# Vangl1 – Vang-like protein 1 in Mus musculus [Q80Z96]

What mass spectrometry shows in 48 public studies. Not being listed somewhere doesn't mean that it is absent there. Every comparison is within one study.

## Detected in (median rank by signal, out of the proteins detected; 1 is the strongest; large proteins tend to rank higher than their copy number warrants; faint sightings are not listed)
• NIH-3T3 cells; rank 2700 of 6800 (1 study)
• glomerular endothelial cells; rank 2100 of 4000 (1 study)
• kidney glomerulus; rank 3500 of 8800 (1 study)
• podocytes; rank 3300 of 7400 (1 study)
• Hepa 1-6 cells; rank 3600 of 7800 (1 study)
• glomerulus; rank 3500 of 7200 (2 studies, 3000 to 4000)
• glomeruli; rank 4200 of 9700 (1 study)
• small cell lung cancer cells; rank 3400 of 5700 (1 study)
• lung; rank 3600 of 6600 (8 studies, middle half 3400 to 4100)
• E0771 cells; rank 3500 of 6000 (1 study)
• mIMCD3 cells; rank 3400 of 5400 (1 study)
• dorsal root ganglion; rank 4400 of 8800 (2 studies, 4100 to 4700)
• brain endothelial cells; rank 4100 of 7200 (1 study)
• ML-1 cells; rank 4100 of 7000 (1 study)
• fibroblasts; rank 4500 of 7900 (1 study)
• colon epithelial cells; rank 4500 of 7700 (1 study)
• subcutaneous adipose tissue; rank 4900 of 8700 (1 study)
• LM3 cells; rank 4000 of 5800 (1 study)
• brown adipose tissue; rank 4800 of 7900 (1 study)
• embryonic fibroblasts; rank 4700 of 7600 (6 studies, 3600 to 5800)
• kidney; rank 4600 of 7100 (2 studies)
• visceral adipose tissue; rank 5100 of 8700 (1 study)
• spinal cord stem cell cultures; rank 5100 of 7700 (1 study)
• paw skin; rank 4800 of 6900 (2 studies, 4500 to 5200)
• hepatoma cells; rank 5400 of 8600 (1 study)

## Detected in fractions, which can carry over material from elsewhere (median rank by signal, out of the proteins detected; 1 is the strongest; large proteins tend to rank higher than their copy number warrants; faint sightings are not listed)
• B16-F10 cells, protein aggregates; rank 350 of 1400 (1 study)

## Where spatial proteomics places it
• plasma membrane; E14TG2a cells

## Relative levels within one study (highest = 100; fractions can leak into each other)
• glomerular endothelial cells 100, podocytes 41

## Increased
• Compound 27 Elovl1 inhibitor (7 days) vs vehicle, in membrane fraction of bone marrow cells from INR leukemic mice co-cultured with bone marrow endothelial cells: 1.7x (n=3)
• SGC-0946 vs DMSO, in mouse CD8 T cells activated and expanded in culture for 8 days: quantified only in SGC-0946 (n=4)
• osmotic stress (sucrose 450 mosm/L, 24 h) vs control medium, both mock transfected, in mouse embryonic fibroblast (MEF) cells: 2.5x (n=5)
• osmotic stress (sucrose 450 mosm/L, 24 h) vs control medium, both Bpgm knockdown, in mouse embryonic fibroblast (MEF) cells: 2.7x (n=5)

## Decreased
• Dot1l knockout vs wild type, in mouse CD8 T cells activated and expanded in culture for 8 days: 1.9x (n=4)
• day 3 vs day 0 of reprogramming, CYLD-deficient, in mouse embryonic fibroblasts and early iPSC colonies during reprogramming with Yamanaka factors: 2.8x (n=3)
• 14-week-old vs 4-week-old females, in sciatic nerve of C57BL/6J mice: 1.6x (n=3)

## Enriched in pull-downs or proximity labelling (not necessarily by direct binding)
• FZD4-BioID pull-down vs GFP-BioID pull-down, in streptavidin pull-downs of V5-FZD4-BioID from mouse bEnd.3 brain endothelial cells vs streptavidin pull-downs of GFP-BioID from mouse bEnd.3 brain endothelial cells: 130x (n=2)
• PSD95-TurboID in stratum radiatum vs control TurboID, in biotinylated proteins captured from hippocampal CA1 of mice: quantified only in Stratum radiatum (n=4)
• BACE1-BirA (24 h biotin) vs sham-transfected control (48 h biotin), in streptavidin pull-downs from mouse HT-22 hippocampal cells: quantified only in BACE1-BirA 24 h (n=3)
• cilia-targeted BioID2 vs BioID2 alone, both wild type, in streptavidin pull-downs from biotin-labelled mouse IMCD3 cells: 2.4x (n=6, technical repeats)
• cilia-targeted BioID2 vs BioID2 alone, in Dlg1 knockout cells, in streptavidin pull-downs from mouse IMCD3 cells expressing BioID2 fusion constructs: 2.2x (n=6, technical repeats)

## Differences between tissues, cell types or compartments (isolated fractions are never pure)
• MoVes vs large EVs, in extracellular vesicles from mouse 4T1 breast cancer cells: 1.6x higher (n=3)
• mesangial cells vs endothelial cells, in Mus musculus: quantified only in endothelial (n=5)
• podocytes vs endothelial cells, in Mus musculus: 2x lower (n=5)

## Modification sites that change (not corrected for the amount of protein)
• Y314 phosphotyrosine (Q80Z96): Fgfr2 lacking exon 18 vs full-length Fgfr2, in mouse NMuMG mammary epithelial cells stably expressing the indicated construct: 5.4x lower (n=3)
• Y346 phosphotyrosine (Q80Z96): Fgfr2 lacking exon 18 vs full-length Fgfr2, in mouse NMuMG mammary epithelial cells stably expressing the indicated construct: 5.6x lower (n=3)